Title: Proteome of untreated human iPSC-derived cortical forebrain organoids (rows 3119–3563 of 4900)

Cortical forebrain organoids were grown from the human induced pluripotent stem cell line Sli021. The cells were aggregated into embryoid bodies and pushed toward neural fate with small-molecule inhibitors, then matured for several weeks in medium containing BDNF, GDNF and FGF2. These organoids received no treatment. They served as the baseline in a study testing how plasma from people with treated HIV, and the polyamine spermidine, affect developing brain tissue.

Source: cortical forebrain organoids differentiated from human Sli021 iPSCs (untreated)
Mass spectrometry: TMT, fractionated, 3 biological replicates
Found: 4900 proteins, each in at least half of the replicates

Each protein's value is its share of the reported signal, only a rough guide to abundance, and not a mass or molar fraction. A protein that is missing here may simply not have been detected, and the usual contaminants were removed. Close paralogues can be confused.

ASH2L: 37 ppm; COQ6: 37 ppm; SYNGR3: 37 ppm; NHLRC2: 37 ppm; TAP1: 37 ppm; GEMIN5: 37 ppm; PCDHA4: 37 ppm; GDE1: 37 ppm; THOC3: 37 ppm; ARMCX1: 37 ppm; SMG1: 37 ppm; SUMO1: 37 ppm; RAB22A: 37 ppm; PGP: 37 ppm.
AGO2: 37 ppm; CASTOR2: 37 ppm; KHDRBS3: 37 ppm; CPNE4: 37 ppm; TMEM245: 37 ppm; EXD2: 37 ppm; DIAPH2: 37 ppm; TPPP: 37 ppm; ARMC10: 37 ppm; GFUS: 36 ppm; SCD: 36 ppm; NRM: 36 ppm; BMPR2: 36 ppm; RPE: 36 ppm.
PIP4K2C: 36 ppm; CAMKV: 36 ppm; HDDC2: 36 ppm; IFIT5: 36 ppm; SRP19: 36 ppm; RCAN1: 36 ppm; RHBDD2: 36 ppm; RBBP7: 36 ppm; GNL3: 36 ppm; SLC35B2: 36 ppm; PLTP: 36 ppm; APPL2: 36 ppm; MAPKAPK2: 36 ppm; PPM1L: 36 ppm.
RPS6KB1: 36 ppm; PON2: 36 ppm; CSTF2: 36 ppm; NME7: 36 ppm; HMGN4: 36 ppm; ALG5: 36 ppm; POLDIP2: 36 ppm; UBXN6: 36 ppm; MRPL3: 36 ppm; A1BG: 36 ppm; MPG: 36 ppm; DDHD2: 36 ppm; MAP3K7: 36 ppm; MRPL48: 36 ppm.
DAP3: 36 ppm; EXOSC5: 36 ppm; PATL1: 36 ppm; EPHA2: 36 ppm; PPP4R3A: 36 ppm; RPS27: 36 ppm; EXOSC6: 36 ppm; PPP4C: 36 ppm; MVK: 36 ppm; GRM5: 35 ppm; LAS1L: 35 ppm; SMIM18: 35 ppm; RBM33: 35 ppm; NAA35: 35 ppm.
CUL4A: 35 ppm; PRXL2B: 35 ppm; TAX1BP1: 35 ppm; PLCB4: 35 ppm; GPRC5B: 35 ppm; PRNP: 35 ppm; DHRS1: 35 ppm; GATD1: 35 ppm; RRAGA: 35 ppm; NUDT4: 35 ppm; MINPP1: 35 ppm; TSFM: 35 ppm; PLPPR1: 35 ppm; SF3B4: 35 ppm.
DCTN6: 35 ppm; MLF2: 35 ppm; MBIP: 35 ppm; MRPL4: 35 ppm; CES2: 35 ppm; AFG2A: 35 ppm; TANC2: 35 ppm; BYSL: 35 ppm; BCAR1: 35 ppm; TRAPPC4: 35 ppm; HLA-C: 35 ppm; CLCC1: 35 ppm; MTMR2: 35 ppm; DERA: 35 ppm.
CRELD2: 35 ppm; STX16: 35 ppm; BTAF1: 35 ppm; DIRAS2: 35 ppm; SYNGR1: 34 ppm; DDX39A: 34 ppm; PIP4P1: 34 ppm; CGGBP1: 34 ppm; RASA1: 34 ppm; RAB24: 34 ppm; THSD7A: 34 ppm; GCA: 34 ppm; GGA1: 34 ppm; YRDC: 34 ppm.
HTRA2: 34 ppm; FIS1: 34 ppm; BOP1: 34 ppm; UBE4B: 34 ppm; BRAF: 34 ppm; PHAX: 34 ppm; KLKB1: 34 ppm; CC2D1A: 34 ppm; TES: 34 ppm; DRAP1: 34 ppm; MLST8: 34 ppm; BMERB1: 34 ppm; SLC1A5: 34 ppm; P2RX3: 34 ppm.
ASMTL: 34 ppm; RBBP5: 34 ppm; PYCR1: 34 ppm; PDCD10: 34 ppm; UBXN4: 34 ppm; MAPK8: 33 ppm; SGTB: 33 ppm; DCP1A: 33 ppm; IGSF21: 33 ppm; PYM1: 33 ppm; BLOC1S5: 33 ppm; RAB1B: 33 ppm; TM9SF2: 33 ppm; ATL3: 33 ppm.
BRD4: 33 ppm; CAMSAP3: 33 ppm; HSPA6: 33 ppm; SPNS1: 33 ppm; GOPC: 33 ppm; CHCHD2: 33 ppm; UBQLN2: 33 ppm; RRS1: 33 ppm; IP6K1: 33 ppm; PTRH2: 33 ppm; DNAJB4: 33 ppm; PTPN12: 33 ppm; DPM3: 33 ppm; RSRC2: 33 ppm.
DAD1: 33 ppm; EML1: 33 ppm; IGSF8: 33 ppm; PIK3R1: 33 ppm; KIAA2013: 33 ppm; BORCS7: 33 ppm; OSBPL1A: 33 ppm; CCZ1B: 33 ppm; ABR: 33 ppm; RAP2B: 32 ppm; CCDC127: 32 ppm; ARL2BP: 32 ppm; PNMA1: 32 ppm; RABEP2: 32 ppm.
MARS2: 32 ppm; CDK1: 32 ppm; BABAM2: 32 ppm; PALLD: 32 ppm; PPHLN1: 32 ppm; SYNJ2BP: 32 ppm; BRAP: 32 ppm; CLGN: 32 ppm; SAR1B: 32 ppm; STRN4: 32 ppm; SDR39U1: 32 ppm; MRPL58: 32 ppm; ACAD11: 32 ppm; LYSMD1: 32 ppm.
RFT1: 32 ppm; PI4K2A: 32 ppm; TPRKB: 32 ppm; ABHD4: 32 ppm; HLA-A: 32 ppm; TERF2: 32 ppm; C8orf82: 32 ppm; TIMM8B: 32 ppm; SSU72: 32 ppm; ORM1: 32 ppm; SMARCD1: 32 ppm; ZNF787: 32 ppm; FBXO21: 32 ppm; PCYT1A: 32 ppm.
UNK: 32 ppm; TCOF1: 32 ppm; GTF2A2: 32 ppm; NUP62: 32 ppm; CLN5: 32 ppm; KIF3C: 32 ppm; RGL2: 32 ppm; WDFY1: 32 ppm; COPS7A: 32 ppm; TM7SF2: 32 ppm; GALNS: 31 ppm; TBC1D10B: 31 ppm; LYRM7: 31 ppm; MLYCD: 31 ppm.
COMMD6: 31 ppm; MARK1: 31 ppm; ZC3H4: 31 ppm; THOC5: 31 ppm; SEC61A2: 31 ppm; NUP37: 31 ppm; RABGGTB: 31 ppm; ISY1: 31 ppm; BNIP3L: 31 ppm; MFSD10: 31 ppm; ATG4B: 31 ppm; HSD17B7: 31 ppm; CEND1: 31 ppm; TMEM68: 31 ppm.
DNAJA3: 31 ppm; ADISSP: 31 ppm; ANKRD17: 31 ppm; AFAP1: 31 ppm; TGFBRAP1: 31 ppm; PCID2: 31 ppm; FADD: 31 ppm; MRPS11: 31 ppm; SGIP1: 31 ppm; CTR9: 31 ppm; NCKIPSD: 31 ppm; ARID1B: 31 ppm; C9orf78: 31 ppm; GUCY1B1: 31 ppm.
SMARCC1: 31 ppm; HSPB8: 31 ppm; USE1: 31 ppm; GAK: 31 ppm; ITGA5: 31 ppm; ALG1: 31 ppm; TSPO: 31 ppm; DBR1: 31 ppm; SHPK: 31 ppm; ZC3H13: 31 ppm; MVB12B: 30 ppm; TIMM23: 30 ppm; HECTD1: 30 ppm; SPAST: 30 ppm.
RFC4: 30 ppm; ROGDI: 30 ppm; TUBB8: 30 ppm; CLVS1: 30 ppm; RPS6KA1: 30 ppm; CHN1: 30 ppm; ADCY8: 30 ppm; OXR1: 30 ppm; PYCR3: 30 ppm; MECR: 30 ppm; ASRGL1: 30 ppm; TRAPPC1: 30 ppm; FTSJ3: 30 ppm; MRPS2: 30 ppm.
IRS2: 30 ppm; RPS6KC1: 30 ppm; DDA1: 30 ppm; KATNB1: 30 ppm; ELAVL4: 30 ppm; VAV2: 30 ppm; CBS: 30 ppm; PLSCR3: 30 ppm; OSTM1: 30 ppm; NUDT11: 30 ppm; ITGA3: 30 ppm; INPP1: 30 ppm; SLITRK2: 30 ppm; PBX3: 30 ppm.
JMJD4: 30 ppm; DR1: 30 ppm; PLPP3: 30 ppm; WWOX: 30 ppm; MAPK10: 30 ppm; TRAPPC8: 30 ppm; PDRG1: 30 ppm; CEBPZ: 30 ppm; KBTBD6: 30 ppm; PYGL: 30 ppm; UPF3B: 29 ppm; ENPP4: 29 ppm; GSTK1: 29 ppm; CHLSN: 29 ppm.
ATG12: 29 ppm; SEC61B: 29 ppm; NME4: 29 ppm; KDM4B: 29 ppm; PDZD8: 29 ppm; FKBP15: 29 ppm; TIA1: 29 ppm; PDK1: 29 ppm; SNX15: 29 ppm; ANKRD46: 29 ppm; QTRT1: 29 ppm; CLSTN1: 29 ppm; TMED3: 29 ppm; MRPS34: 29 ppm.
KDM3A: 29 ppm; ASAP1: 29 ppm; PTPRE: 29 ppm; TOR1AIP2: 29 ppm; HDHD5: 29 ppm; NDUFC2: 29 ppm; FXN: 29 ppm; TOMM6: 29 ppm; AMDHD2: 29 ppm; TXLNG: 29 ppm; MIPEP: 29 ppm; TBPL1: 29 ppm; HSPA2: 29 ppm; PXMP2: 29 ppm.
GOLM2: 29 ppm; ADCYAP1R1: 29 ppm; BAG5: 29 ppm; SYT6: 29 ppm; BACC1: 29 ppm; PDCL3: 29 ppm; AP1S1: 29 ppm; GRAMD1A: 29 ppm; ZFP36L1: 29 ppm; GID8: 29 ppm; AKAP8: 29 ppm; RSBN1: 29 ppm; FNBP1: 29 ppm; PLCD3: 29 ppm.
CAMSAP1: 29 ppm; PON1: 29 ppm; SNAPIN: 29 ppm; TUBGCP3: 29 ppm; ERLIN1: 29 ppm; TRIM25: 28 ppm; SMC4: 28 ppm; DNAJC5: 28 ppm; AGO3: 28 ppm; DPH5: 28 ppm; POGLUT2: 28 ppm; RRP1: 28 ppm; WDR48: 28 ppm; LRBA: 28 ppm.
NELFCD: 28 ppm; UBE2H: 28 ppm; CAMK1: 28 ppm; JPT2: 28 ppm; DYRK1A: 28 ppm; C18orf32: 28 ppm; TECPR1: 28 ppm; HMBS: 28 ppm; APBA1: 28 ppm; UNC119B: 28 ppm; SNF8: 28 ppm; MRPL13: 28 ppm; HERC1: 28 ppm; FBXO2: 28 ppm.
ARF5: 28 ppm; GNA12: 28 ppm; GMPPA: 28 ppm; HEBP1: 28 ppm; BCR: 28 ppm; MEPCE: 28 ppm; GNG4: 28 ppm; PEX5: 28 ppm; PFKFB2: 28 ppm; CDKN2D: 28 ppm; ARIH1: 28 ppm; OLFM1: 28 ppm; SEPTIN10: 28 ppm; SLC25A17: 28 ppm.
RANBP9: 28 ppm; GGPS1: 28 ppm; PAXX: 28 ppm; L2HGDH: 28 ppm; ANKRD18A: 28 ppm; CNTN2: 27 ppm; AAR2: 27 ppm; UBE2Q1: 27 ppm; OTUD6B: 27 ppm; C11orf98: 27 ppm; PTPN5: 27 ppm; TSC22D4: 27 ppm; PTGR1: 27 ppm; TOR1A: 27 ppm.
SCLY: 27 ppm; TTC7B: 27 ppm; CFDP1: 27 ppm; MACROD1: 27 ppm; PUM2: 27 ppm; NAPRT: 27 ppm; ARL15: 27 ppm; ANOS1: 27 ppm; FZD7: 27 ppm; CELSR2: 27 ppm; SCAMP5: 27 ppm; PTDSS2: 27 ppm; MEIS2: 27 ppm; POLR2L: 27 ppm.
SDF2L1: 27 ppm; FAM120B: 27 ppm; METTL13: 27 ppm; UAP1: 27 ppm; MAGED1: 27 ppm; POLR1C: 27 ppm; ACOX3: 27 ppm; FOXK2: 27 ppm; PTRHD1: 27 ppm; MRPL51: 27 ppm; GTF3C2: 27 ppm; NRXN1: 27 ppm; NKRF: 27 ppm; PRRT2: 27 ppm.
PWP1: 27 ppm; GCLM: 27 ppm; UBXN2B: 27 ppm; EXOSC2: 27 ppm; POLR2I: 27 ppm; GABBR2: 27 ppm; SDSL: 27 ppm; DDX20: 26 ppm; CHKA: 26 ppm; SORCS2: 26 ppm; PRKAA1: 26 ppm; BNIP3: 26 ppm; XPR1: 26 ppm; MRPS35: 26 ppm.
BET1L: 26 ppm; FAM120C: 26 ppm; TIMMDC1: 26 ppm; SAMD4B: 26 ppm; RUFY2: 26 ppm; TRMT6: 26 ppm; NELFA: 26 ppm; BCAR3: 26 ppm; CHD2: 26 ppm; MTSS2: 26 ppm; METRN: 26 ppm.